Rattus norvegicus Gins1 (DNA replication complex GINS protein PSF1)

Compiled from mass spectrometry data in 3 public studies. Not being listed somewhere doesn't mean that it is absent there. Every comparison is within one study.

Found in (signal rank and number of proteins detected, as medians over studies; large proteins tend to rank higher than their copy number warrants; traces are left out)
• INS-1E cells: no. 5100 of 10000 (1 study)
• heart primordium: no. 4600 of 7200 (1 study)
• cultured neuronal cells: no. 4400 of 6300 (1 study)

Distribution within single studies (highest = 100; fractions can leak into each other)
• fractions of INS-1E cells: cytoplasm 100, whole 37, membranes 8, nucleus 3

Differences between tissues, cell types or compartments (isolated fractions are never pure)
• Rattus norvegicus INS-1E cells | cytoplasm vs total lysate | 1.8x higher (n=3)
• Rattus norvegicus INS-1E cells | membrane fraction vs total lysate | 5.9x lower (n=3)
• Rattus norvegicus INS-1E cells | nucleus vs total lysate | 12x lower (n=3)